Title: HEAT repeat-containing protein 1 homolog (toe-1) in Caenorhabditis elegans [Q23495]

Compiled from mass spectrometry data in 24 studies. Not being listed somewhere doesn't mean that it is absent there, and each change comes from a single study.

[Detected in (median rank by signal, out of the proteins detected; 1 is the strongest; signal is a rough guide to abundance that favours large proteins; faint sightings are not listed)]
gonad | no. 240 of 2500 (1 study)
young adult | no. 630 of 4900 (3 studies, 180 to 660)
larva | no. 800 of 3300 (1 study)
whole animal | no. 1000 of 4700 (4 studies, 790 to 1400)
adult worm | no. 790 of 2100 (1 study)
dauer larva | no. 1100 of 3100 (1 study)
whole body | no. 1900 of 5200 (6 studies, 1300 to 2400)
L4 larva | no. 2100 of 6000 (1 study)
whole organism | no. 1800 of 4500 (5 studies, 1000 to 2600)
gravid adult | no. 1900 of 3400 (1 study)

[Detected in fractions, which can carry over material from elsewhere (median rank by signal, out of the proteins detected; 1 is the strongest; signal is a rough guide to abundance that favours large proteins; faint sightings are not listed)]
whole animal, insoluble fraction | no. 810 of 3900 (1 study)
whole animal, polysomes | no. 810 of 2900 (1 study)

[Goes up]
added Sip1 vs no added chaperone — insoluble fraction of lysate from non-synchronized hsp-17 deletion Caenorhabditis elegans heated at 37 °C — 2.3-fold (n=4)
ncl-1 RNAi vs control RNAi at adult day 2 — whole adult Caenorhabditis elegans worms fed E. coli HT115 — 1.6-fold (n=5)
ncl-1 RNAi vs control RNAi at adult day 6 — whole adult Caenorhabditis elegans worms fed E. coli HT115 — 1.8-fold (n=5)
ncl-1 RNAi vs control RNAi at adult day 12 — whole adult Caenorhabditis elegans worms fed E. coli HT115 — 1.9-fold (n=5)

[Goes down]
adult day 5 vs adult day 1 — single whole adult Caenorhabditis elegans worms — 1.5-fold (n=11)
day 5 vs day 1 of adulthood, wild type — whole adult C. elegans worms — 2.8-fold (n=4)
daf-2(e1370) vs wild type, both at day 15 of adulthood — whole adult C. elegans worms — 3.8-fold (n=4)
adult day 12 vs adult day 2, both control RNAi — whole adult Caenorhabditis elegans worms fed E. coli HT115 — 1.6-fold (n=5)

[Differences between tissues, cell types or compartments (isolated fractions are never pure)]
gonad vs intestine, single-worm tissue — Caenorhabditis elegans — 120-fold higher (n=6)
gonad vs intestine, tissue pooled from five worms — Caenorhabditis elegans — 5-fold higher (n=4)
gonad vs intestine — Caenorhabditis elegans — 40-fold higher (n=3)